## Metabolites detected by GC-MS in leaves of healthy Nicotiana tabacum (White Burley)

Leaves from uninfected White Burley tobacco plants served as the healthy reference in a study of Cucumber mosaic virus infection, which followed plants through a series of visible symptom stages. Lyophilized leaf tissue was extracted in methanol, and the small-molecule fraction was analysed by gas chromatography-mass spectrometry. GC-MS after derivatization suits small polar metabolites such as sugars, organic acids and amino acids, along with some sterols and lipids.

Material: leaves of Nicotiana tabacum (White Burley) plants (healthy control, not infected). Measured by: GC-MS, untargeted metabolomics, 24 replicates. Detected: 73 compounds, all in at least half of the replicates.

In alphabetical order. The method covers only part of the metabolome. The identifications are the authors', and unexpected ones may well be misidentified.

• 1,6-Anhydroglucose
• 2-Aminobutyric acid
• 2-Hydroxyglutaric acid
• 2-Oxoglutaric acid
• 3-Deoxy-D-manno-octulosonic acid
• 5-Aminovaleric acid
• Alanine
• alpha-Tocopherol
• Arabinose
• Arabitol
• Ascorbic acid
• Aspartic acid
• beta-Alanine
• beta-Sitosterol
• Campesterol
• Citramalic acid
• Citric acid
• Cycloartenol
• Dehydroascorbic acid
• Dihydroxyacetone
• Erythritol
• Erythronic acid (tentative)
• Ethanolamine
• Fructose
• Fructose 6-phosphate
• Fucosterol
• Fumaric acid
• GABA
• Glucose
• Glucose 6-phosphate
• Glutamic acid
• Glyceric acid
• Glycerol
• Glycerol 3-phosphate
• Glycine
• Guanine
• Hydroxypyruvic acid
• Inositol 1-phosphate
• Lysine
• Malic acid
• Mannitol
• Mannose 6-phosphate
• Methylphosphate
• MG 14:0
• MG 16:0
• MG 18:0
• myo-Inositol
• N-Acetylglucosamine
• Nicotianamine
• Nicotinamide
• Nicotinic acid
• Ornithine
• Orotidine
• Phenethylamine
• Phosphate
• Phytol
• Pipecolic acid
• Putrescine
• Pyruvic acid
• Quinic acid
• Ribitol
• Ribose
• Ribulose
• Serine
• Shikimic acid
• Sorbitol
• Stigmasterol
• Succinic acid
• Threitol
• Threonic acid
• Vitamin K1
• Xylonic acid
• Xylose

The list covers central carbon metabolism, including TCA-cycle acids (citrate, 2-oxoglutarate, succinate, fumarate, malate), sugar phosphates and pyruvate, as well as typical green-leaf compounds such as phytol, alpha-tocopherol, phylloquinone and the phytosterols campesterol, stigmasterol and beta-sitosterol. Nicotianamine and shikimic and quinic acids reflect plant metal chelation and phenylpropanoid precursor pathways. This is a list of detected compounds, not a ranking by amount.